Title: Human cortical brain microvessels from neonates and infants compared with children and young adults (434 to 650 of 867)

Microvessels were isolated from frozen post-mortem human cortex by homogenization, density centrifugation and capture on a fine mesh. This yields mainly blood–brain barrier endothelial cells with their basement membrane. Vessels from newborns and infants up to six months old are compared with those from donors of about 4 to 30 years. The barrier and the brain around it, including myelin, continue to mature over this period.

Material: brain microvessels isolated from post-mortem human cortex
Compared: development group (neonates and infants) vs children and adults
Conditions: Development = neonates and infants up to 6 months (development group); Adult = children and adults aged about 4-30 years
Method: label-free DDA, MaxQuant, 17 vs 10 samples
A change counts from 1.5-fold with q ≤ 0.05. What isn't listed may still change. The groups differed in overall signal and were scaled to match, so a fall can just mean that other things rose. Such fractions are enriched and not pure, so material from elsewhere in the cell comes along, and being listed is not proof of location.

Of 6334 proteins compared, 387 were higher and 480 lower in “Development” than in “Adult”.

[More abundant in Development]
MACROH2A2 (Core histone macro-H2A.2) [Q9P0M6]: 2.3-fold, 15/17 agree; DUSP12 (Dual specificity protein phosphatase 12) [Q9UNI6]: 2.3-fold, 14/14 agree; PAN2 (PAN2-PAN3 deadenylation complex catalytic subunit PAN2) [Q504Q3]: 2.3-fold, 16/16 agree; MSI1 (RNA-binding protein Musashi homolog 1) [O43347]: 2.3-fold, 15/16 agree; XRN2 (5'-3' exoribonuclease 2) [Q9H0D6]: 2.3-fold, 17/17 agree; GFOD2 (Glucose-fructose oxidoreductase domain-containing protein 2) [Q3B7J2]: 2.3-fold, 11/11 agree; SAMHD1 (Deoxynucleoside triphosphate triphosphohydrolase SAMHD1) [Q9Y3Z3]: 2.3-fold, 16/17 agree; RBM42 (RNA-binding protein 42) [Q9BTD8]: 2.3-fold, 15/15 agree; SRC (Proto-oncogene tyrosine-protein kinase Src) [P12931]: 2.3-fold, 16/17 agree; H2BC26 (Histone H2B type 3-B) [Q8N257]: 2.3-fold, 15/17 agree; UBQLN4 (Ubiquilin-4) [Q9NRR5]: 2.3-fold, 16/17 agree; SPTLC1 (Serine palmitoyltransferase 1) [O15269]: 2.3-fold, 17/17 agree; CCNYL1 (Cyclin-Y-like protein 1) [Q8N7R7]: 2.2-fold, 11/11 agree; AAAS (Aladin) [Q9NRG9]: 2.2-fold, 17/17 agree; HECTD1 (E3 ubiquitin-protein ligase HECTD1) [Q9ULT8]: 2.2-fold, 16/17 agree; COMMD2 (COMM domain-containing protein 2) [Q86X83]: 2.2-fold, 16/17 agree; POLDIP3 (Polymerase delta-interacting protein 3) [Q9BY77]: 2.2-fold, 16/16 agree; NOL9 (Polynucleotide 5'-hydroxyl-kinase NOL9) [Q5SY16]: 2.2-fold, 14/17 agree; NUP155 (Nuclear pore complex protein Nup155) [O75694]: 2.2-fold, 15/17 agree; EFEMP2 (EGF-containing fibulin-like extracellular matrix protein 2) [O95967]: 2.2-fold, 16/17 agree; ASCC3 (Activating signal cointegrator 1 complex subunit 3) [Q8N3C0]: 2.2-fold, 13/16 agree; STAB1 (Stabilin-1) [Q9NY15]: 2.2-fold, 16/17 agree; RBMX (RNA-binding motif protein, X chromosome) [P38159]: 2.2-fold, 15/17 agree; CFAP20 (Cilia- and flagella-associated protein 20) [Q9Y6A4]: 2.2-fold, 16/16 agree; SLC1A4 (Neutral amino acid transporter A) [P43007]: 2.2-fold, 17/17 agree; CPD (Carboxypeptidase D) [O75976]: 2.2-fold, 17/17 agree; WLS (Protein wntless homolog) [Q5T9L3]: 2.2-fold, 17/17 agree; CSTF2 (Cleavage stimulation factor subunit 2) [P33240]: 2.2-fold, 15/16 agree; SLC30A7 (Zinc transporter 7) [Q8NEW0]: 2.2-fold, 14/15 agree.
ZC3H18 (Zinc finger CCCH domain-containing protein 18) [Q86VM9]: 2.2-fold, 14/16 agree; MBLAC2 (Acyl-coenzyme A thioesterase MBLAC2) [Q68D91]: 2.2-fold, 15/17 agree; TRA2B (Transformer-2 protein homolog beta) [P62995]: 2.1-fold, 16/17 agree; CDC5L (Cell division cycle 5-like protein) [Q99459]: 2.1-fold, 17/17 agree; ADCYAP1R1 (Pituitary adenylate cyclase-activating polypeptide type I receptor) [P41586]: 2.1-fold, 16/17 agree; GATAD2B (Transcriptional repressor p66-beta) [Q8WXI9]: 2.1-fold, 16/16 agree; ARID1A (AT-rich interactive domain-containing protein 1A) [O14497]: 2.1-fold, 16/17 agree; H1-3 (Histone H1.3) [P16402]: 2.1-fold, 14/17 agree; YIPF3 (Protein YIPF3) [Q9GZM5]: 2.1-fold, 17/17 agree; INTS5 (Integrator complex subunit 5) [Q6P9B9]: 2.1-fold, 14/16 agree; CAD (Multifunctional protein CAD) [P27708]: 2.1-fold, 16/17 agree; FIP1L1 [A0A0B4J203]: 2.1-fold, 16/17 agree; PTDSS1 (Phosphatidylserine synthase 1) [P48651]: 2.1-fold, 15/17 agree; MAN1C1 (Mannosyl-oligosaccharide 1,2-alpha-mannosidase IC) [Q9NR34]: 2.1-fold, 15/15 agree; CKAP4 (Cytoskeleton-associated protein 4) [Q07065]: 2.1-fold, 16/17 agree; TMCO1 (Calcium load-activated calcium channel) [Q9UM00]: 2.1-fold, 16/17 agree; TMEM214 (Transmembrane protein 214) [Q6NUQ4]: 2-fold, 16/17 agree; BSG (Basigin) [P35613]: 2-fold, 16/17 agree; DEGS1 (Sphingolipid delta(4)-desaturase DES1) [O15121]: 2-fold, 15/17 agree; SPARC (SPARC) [P09486]: 2-fold, 17/17 agree; CLNS1A (Methylosome subunit pICln) [P54105]: 2-fold, 13/15 agree; ADGRA2 (Adhesion G protein-coupled receptor A2) [Q96PE1]: 2-fold, 15/17 agree; RETREG3 (Reticulophagy regulator 3) [Q86VR2]: 2-fold, 17/17 agree; FMR1 (Fragile X messenger ribonucleoprotein 1) [Q06787]: 2-fold, 14/16 agree; TIAL1 (Nucleolysin TIAR) [Q01085]: 2-fold, 15/17 agree; ABHD5 (1-acylglycerol-3-phosphate O-acyltransferase ABHD5) [Q8WTS1]: 2-fold, 15/15 agree; DNAJC13 (DnaJ homolog subfamily C member 13) [O75165]: 2-fold, 17/17 agree; PALD1 (Paladin) [Q9ULE6]: 2-fold, 15/17 agree; R3HCC1 (R3H and coiled-coil domain-containing protein 1) [Q9Y3T6]: 2-fold, 13/14 agree.
ADPGK (ADP-dependent glucokinase) [Q9BRR6]: 2-fold, 16/17 agree; PIK3C2B (Phosphatidylinositol 4-phosphate 3-kinase C2 domain-containing subunit beta) [O00750]: 2-fold, 11/12 agree; WDR18 (WD repeat-containing protein 18) [Q9BV38]: 2-fold, 16/17 agree; NCAN (Neurocan core protein) [O14594]: 2-fold, 17/17 agree; CNOT9 (CCR4-NOT transcription complex subunit 9) [Q92600]: 2-fold, 17/17 agree; SRSF3 (Serine/arginine-rich splicing factor 3) [P84103]: 2-fold, 16/17 agree; ORMDL3 (ORM1-like protein 3) [Q8N138]: 2-fold, 15/17 agree; DERL1 (Derlin-1) [Q9BUN8]: 2-fold, 15/17 agree; RSPRY1 (RING finger and SPRY domain-containing protein 1) [Q96DX4]: 2-fold, 15/15 agree; BPNT2 (Golgi-resident adenosine 3',5'-bisphosphate 3'-phosphatase) [Q9NX62]: 2-fold, 16/17 agree; SIPA1 (Signal-induced proliferation-associated protein 1) [Q96FS4]: 1.9-fold, 17/17 agree; KCTD12 (BTB/POZ domain-containing protein KCTD12) [Q96CX2]: 1.9-fold, 15/17 agree; DNAAF5 (Dynein axonemal assembly factor 5) [Q86Y56]: 1.9-fold, 15/16 agree; CRMP1 (Dihydropyrimidinase-related protein 1) [Q14194]: 1.9-fold, 13/17 agree; SSR4 (Translocon-associated protein subunit delta) [P51571]: 1.9-fold, 16/17 agree; MARCHF5 (E3 ubiquitin-protein ligase MARCHF5) [Q9NX47]: 1.9-fold, 15/17 agree; CCNY (Cyclin-Y) [Q8ND76]: 1.9-fold, 15/17 agree; MGAT2 (Alpha-1,6-mannosyl-glycoprotein 2-beta-N-acetylglucosaminyltransferase) [Q10469]: 1.9-fold, 14/15 agree; PPP1CA (Serine/threonine-protein phosphatase PP1-alpha catalytic subunit) [P62136]: 1.9-fold, 17/17 agree; TRA2A (Transformer-2 protein homolog alpha) [Q13595]: 1.9-fold, 16/17 agree; RABAC1 (Prenylated Rab acceptor protein 1) [Q9UI14]: 1.9-fold, 15/16 agree; GRWD1 (Glutamate-rich WD repeat-containing protein 1) [Q9BQ67]: 1.9-fold, 17/17 agree; RCN2 (Reticulocalbin-2) [Q14257]: 1.9-fold, 16/17 agree; RPL28 (Large ribosomal subunit protein eL28) [P46779]: 1.9-fold, 14/17 agree; SLC30A5 (Proton-coupled zinc antiporter SLC30A5) [Q8TAD4]: 1.9-fold, 14/14 agree; TRIP12 (E3 ubiquitin-protein ligase TRIP12) [Q14669]: 1.9-fold, 17/17 agree; MTA3 (Metastasis-associated protein MTA3) [Q9BTC8]: 1.9-fold, 12/13 agree; LMF2 (Lipase maturation factor 2) [Q9BU23]: 1.9-fold, 15/17 agree; KDM1A (Lysine-specific histone demethylase 1A) [O60341]: 1.9-fold, 15/17 agree.
RSL1D1 (Ribosomal L1 domain-containing protein 1) [O76021]: 1.9-fold, 15/17 agree; LAMB1 (Laminin subunit beta-1) [P07942]: 1.9-fold, 15/17 agree; BMP2K (BMP-2-inducible protein kinase) [Q9NSY1]: 1.8-fold, 16/17 agree; PON2 (Serum paraoxonase/arylesterase 2) [Q15165]: 1.8-fold, 17/17 agree; EHMT1 (Histone-lysine N-methyltransferase EHMT1) [Q9H9B1]: 1.8-fold, 14/14 agree; GALNT2 (Polypeptide N-acetylgalactosaminyltransferase 2) [Q10471]: 1.8-fold, 17/17 agree; C6orf89 (Bombesin receptor-activated protein C6orf89) [Q6UWU4]: 1.8-fold, 15/17 agree; EIF4E2 (Eukaryotic translation initiation factor 4E type 2) [O60573]: 1.8-fold, 14/16 agree; TSPAN7 (Tetraspanin-7) [P41732]: 1.8-fold, 17/17 agree; TMTC3 (Protein O-mannosyl-transferase TMTC3) [Q6ZXV5]: 1.8-fold, 15/17 agree; NECTIN2 (Nectin-2) [Q92692]: 1.8-fold, 16/17 agree; HM13 (Signal peptide peptidase) [Q8TCT9]: 1.8-fold, 16/17 agree; NMNAT1 (Nicotinamide/nicotinic acid mononucleotide adenylyltransferase 1) [Q9HAN9]: 1.8-fold, 15/17 agree; GEMIN2 (Gem-associated protein 2) [O14893]: 1.8-fold, 13/13 agree; RGL2 (Ral guanine nucleotide dissociation stimulator-like 2) [O15211]: 1.8-fold, 16/17 agree; GBF1 (Golgi-specific brefeldin A-resistance guanine nucleotide exchange factor 1) [Q92538]: 1.8-fold, 16/17 agree; SFPQ (Splicing factor, proline- and glutamine-rich) [P23246]: 1.8-fold, 16/17 agree; RPS26/RPS26P11 (Small ribosomal subunit protein eS26) [P62854]: 1.8-fold, 16/17 agree; SLC38A3 (Sodium-coupled neutral amino acid transporter 3) [Q99624]: 1.8-fold, 16/17 agree; LAMA1 (Laminin subunit alpha-1) [P25391]: 1.8-fold, 16/17 agree; MOV10 (Helicase MOV-10) [Q9HCE1]: 1.8-fold, 17/17 agree.

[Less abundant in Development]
ACAD9 (Complex I assembly factor ACAD9, mitochondrial) [Q9H845]: 2.8-fold, 16/17 agree; CYP4X1 (Cytochrome P450 4X1) [Q8N118]: 2.8-fold, 15/15 agree; MAGI1 (Membrane-associated guanylate kinase, WW and PDZ domain-containing protein 1) [Q96QZ7]: 2.8-fold, 13/14 agree; C1QC (Complement C1q subcomponent subunit C) [P02747]: 2.8-fold, 16/17 agree; DMTN (Dematin) [Q08495]: 2.8-fold, 14/16 agree; AMPD2 (AMP deaminase 2) [Q01433]: 2.8-fold, 17/17 agree; SMIM20 (Small integral membrane protein 20) [Q8N5G0]: 2.8-fold, 9/9 agree; EHD2 (EH domain-containing protein 2) [Q9NZN4]: 2.8-fold, 16/17 agree; AHCYL1 (S-adenosylhomocysteine hydrolase-like protein 1) [O43865]: 2.8-fold, 17/17 agree; CKB (Creatine kinase B-type) [P12277]: 2.8-fold, 13/17 agree; PLCE1 (1-phosphatidylinositol 4,5-bisphosphate phosphodiesterase epsilon-1) [Q9P212]: 2.8-fold, 14/14 agree; PCMTD1 (Protein-L-isoaspartate O-methyltransferase domain-containing protein 1) [Q96MG8]: 2.8-fold, 11/11 agree; CUTA (Protein CutA) [O60888]: 2.8-fold, 15/15 agree; EML1 (Echinoderm microtubule-associated protein-like 1) [O00423]: 2.8-fold, 16/16 agree; DLC1 (Rho GTPase-activating protein 7) [Q96QB1]: 2.8-fold, 17/17 agree; BCL2L1 (Bcl-2-like protein 1) [Q07817]: 2.7-fold, 11/12 agree; MPP2 (MAGUK p55 subfamily member 2) [Q14168]: 2.7-fold, 15/17 agree; ATP6V1E1 (V-type proton ATPase subunit E 1) [P36543]: 2.7-fold, 15/17 agree; OMG (Oligodendrocyte-myelin glycoprotein) [P23515]: 2.7-fold, 13/16 agree; PLLP (Plasmolipin) [Q9Y342]: 2.7-fold, 17/17 agree; ATP6V1C1 (V-type proton ATPase subunit C 1) [P21283]: 2.7-fold, 14/17 agree.
MFGE8 (Lactadherin) [Q08431]: 2.7-fold, 16/16 agree; SEPTIN8 (Septin-8) [Q92599]: 2.7-fold, 16/17 agree; DTNB (Dystrobrevin beta) [O60941]: 2.7-fold, 11/13 agree; BCAM (Basal cell adhesion molecule) [P50895]: 2.7-fold, 17/17 agree; PPP1R7 (Protein phosphatase 1 regulatory subunit 7) [Q15435]: 2.7-fold, 14/16 agree; ATG3 (Ubiquitin-like-conjugating enzyme ATG3) [Q9NT62]: 2.7-fold, 12/16 agree; YARS1 (Tyrosine--tRNA ligase, cytoplasmic) [P54577]: 2.7-fold, 14/16 agree; PDPK1 (3-phosphoinositide-dependent protein kinase 1) [O15530]: 2.7-fold, 10/11 agree; CAVIN1 (Caveolae-associated protein 1) [Q6NZI2]: 2.7-fold, 17/17 agree; JCHAIN (Immunoglobulin J chain) [P01591]: 2.6-fold, 12/13 agree; LZTS1 (Leucine zipper putative tumor suppressor 1) [Q9Y250]: 2.6-fold, 17/17 agree; NAALAD2 (N-acetylated-alpha-linked acidic dipeptidase 2) [Q9Y3Q0]: 2.6-fold, 6/6 agree; NDUFAF2 (NADH dehydrogenase [ubiquinone] 1 alpha subcomplex assembly factor 2) [Q8N183]: 2.6-fold, 10/10 agree; PRDX6 (Peroxiredoxin-6) [P30041]: 2.6-fold, 16/17 agree; NEK7 (Serine/threonine-protein kinase Nek7) [Q8TDX7]: 2.6-fold, 17/17 agree; AGL (Glycogen debranching enzyme) [P35573]: 2.6-fold, 15/17 agree; TMOD1 (Tropomodulin-1) [P28289]: 2.6-fold, 15/17 agree; PSMA4 (Proteasome subunit alpha type-4) [P25789]: 2.6-fold, 15/17 agree; FYCO1 (FYVE and coiled-coil domain-containing protein 1) [Q9BQS8]: 2.6-fold, 16/17 agree; TNS2 (Tensin-2) [Q63HR2]: 2.6-fold, 17/17 agree; SNTB1 (Beta-1-syntrophin) [Q13884]: 2.6-fold, 17/17 agree.
EPN2 (Epsin-2) [O95208]: 2.6-fold, 16/16 agree; ITGA7 (Integrin alpha-7) [Q13683]: 2.6-fold, 17/17 agree; GOLPH3L (Golgi phosphoprotein 3-like) [Q9H4A5]: 2.5-fold, 12/12 agree; TGFBR2 (TGF-beta receptor type-2) [P37173]: 2.5-fold, 12/14 agree; VPS41 (Vacuolar protein sorting-associated protein 41 homolog) [P49754]: 2.5-fold, 14/16 agree; SYN1 (Synapsin-1) [P17600]: 2.5-fold, 17/17 agree; CRYAB (Alpha-crystallin B chain) [P02511]: 2.5-fold, 17/17 agree; NRGN (Neurogranin) [Q92686]: 2.5-fold, 13/14 agree; EFHD1 (EF-hand domain-containing protein D1) [Q9BUP0]: 2.5-fold, 15/16 agree; DNM1 (Dynamin-1) [Q05193]: 2.5-fold, 16/17 agree; STXBP3 (Syntaxin-binding protein 3) [O00186]: 2.5-fold, 16/17 agree; NDUFAF4 (NADH dehydrogenase [ubiquinone] 1 alpha subcomplex assembly factor 4) [Q9P032]: 2.5-fold, 11/13 agree; GMCL2 (Germ cell-less protein-like 2) [Q8NEA9]: 2.5-fold, 4/4 agree; MBNL1 (Muscleblind-like protein 1) [Q9NR56]: 2.5-fold, 15/16 agree; TUBB4A (Tubulin beta-4A chain) [P04350]: 2.5-fold, 17/17 agree; SMAP2 (Stromal membrane-associated protein 2) [Q8WU79]: 2.5-fold, 10/12 agree; TAX1BP3 (Tax1-binding protein 3) [O14907]: 2.5-fold, 14/17 agree; TXN (Thioredoxin) [P10599]: 2.5-fold, 14/17 agree; HOMER1 (Homer protein homolog 1) [Q86YM7]: 2.5-fold, 16/17 agree; AKAP1 (A-kinase anchor protein 1, mitochondrial) [Q92667]: 2.5-fold, 10/10 agree; PLCB1 (1-phosphatidylinositol 4,5-bisphosphate phosphodiesterase beta-1) [Q9NQ66]: 2.5-fold, 15/17 agree.
LDHB (L-lactate dehydrogenase B chain) [P07195]: 2.5-fold, 14/17 agree; SLC44A1 (Choline transporter-like protein 1) [Q8WWI5]: 2.4-fold, 15/17 agree; BAIAP2 (BAR/IMD domain-containing adapter protein 2) [Q9UQB8]: 2.4-fold, 17/17 agree; CAVIN2 (Caveolae-associated protein 2) [O95810]: 2.4-fold, 17/17 agree; CAP2 (Adenylyl cyclase-associated protein 2) [P40123]: 2.4-fold, 15/16 agree; NEBL (Nebulette) [O76041]: 2.4-fold, 17/17 agree; ATP6V1H (V-type proton ATPase subunit H) [Q9UI12]: 2.4-fold, 14/17 agree; ARFIP2 (Arfaptin-2) [P53365]: 2.4-fold, 14/15 agree; SUSD2 (Sushi domain-containing protein 2) [Q9UGT4]: 2.4-fold, 16/17 agree; SYNE1 (Nesprin-1) [Q8NF91]: 2.4-fold, 17/17 agree; HBD (Hemoglobin subunit delta) [P02042]: 2.4-fold, 14/17 agree; SNX5 (Sorting nexin-5) [Q9Y5X3]: 2.4-fold, 15/16 agree; DDX60 (Probable ATP-dependent RNA helicase DDX60) [Q8IY21]: 2.4-fold, 12/17 agree; IST1 (IST1 homolog) [P53990]: 2.4-fold, 16/17 agree; SYNM (Synemin) [O15061]: 2.4-fold, 17/17 agree; PCSK1N (ProSAAS) [Q9UHG2]: 2.4-fold, 15/17 agree; DAPK3 (Death-associated protein kinase 3) [O43293]: 2.4-fold, 12/15 agree; PSMB7 (Proteasome subunit beta type-7) [Q99436]: 2.4-fold, 15/17 agree; IKBKG (NF-kappa-B essential modulator) [Q9Y6K9]: 2.4-fold, 14/15 agree; VSIR (V-type immunoglobulin domain-containing suppressor of T-cell activation) [Q9H7M9]: 2.4-fold, 12/14 agree; CAMK2A (Calcium/calmodulin-dependent protein kinase type II subunit alpha) [Q9UQM7]: 2.4-fold, 15/17 agree.
NFS1 (Cysteine desulfurase) [Q9Y697]: 2.4-fold, 14/15 agree; GPC5 (Glypican-5) [P78333]: 2.3-fold, 10/12 agree; CAVIN3 (Caveolae-associated protein 3) [Q969G5]: 2.3-fold, 17/17 agree; S100A10 (Protein S100-A10) [P60903]: 2.3-fold, 15/17 agree; ITSN2 (Intersectin-2) [Q9NZM3]: 2.3-fold, 16/16 agree; PURA (Transcriptional activator protein Pur-alpha) [Q00577]: 2.3-fold, 17/17 agree; NIPSNAP2 (Protein NipSnap homolog 2) [O75323]: 2.3-fold, 16/17 agree; ATL2 (Atlastin-2) [Q8NHH9]: 2.3-fold, 15/17 agree; CALD1 (Caldesmon) [Q05682]: 2.3-fold, 17/17 agree; CHMP1B (Charged multivesicular body protein 1b) [Q7LBR1]: 2.3-fold, 16/16 agree; LIMS1 (LIM and senescent cell antigen-like-containing domain protein 1) [P48059]: 2.3-fold, 17/17 agree; NUMB (Protein numb homolog) [P49757]: 2.3-fold, 14/17 agree; MYO1E (Unconventional myosin-Ie) [Q12965]: 2.3-fold, 16/17 agree; RSU1 (Ras suppressor protein 1) [Q15404]: 2.3-fold, 16/17 agree; STXBP1 (Syntaxin-binding protein 1) [P61764]: 2.3-fold, 16/17 agree; C1QB (Complement C1q subcomponent subunit B) [P02746]: 2.3-fold, 16/17 agree; PKM (Pyruvate kinase PKM) [P14618]: 2.3-fold, 15/17 agree; THNSL1 (Threonine synthase-like 1) [Q8IYQ7]: 2.3-fold, 11/12 agree; CAV1 (Caveolin-1) [Q03135]: 2.2-fold, 17/17 agree; CYB5R1 (NADH-cytochrome b5 reductase 1) [Q9UHQ9]: 2.2-fold, 17/17 agree; SYT1 (Synaptotagmin-1) [P21579]: 2.2-fold, 16/17 agree.
AVL9 (Late secretory pathway protein AVL9 homolog) [Q8NBF6]: 2.2-fold, 15/16 agree; UNC13B (Protein unc-13 homolog B) [O14795]: 2.2-fold, 16/16 agree; PTGES (Prostaglandin E synthase) [O14684]: 2.2-fold, 15/15 agree; CABLES1 (CDK5 and ABL1 enzyme substrate 1) [Q8TDN4]: 2.2-fold, 12/14 agree.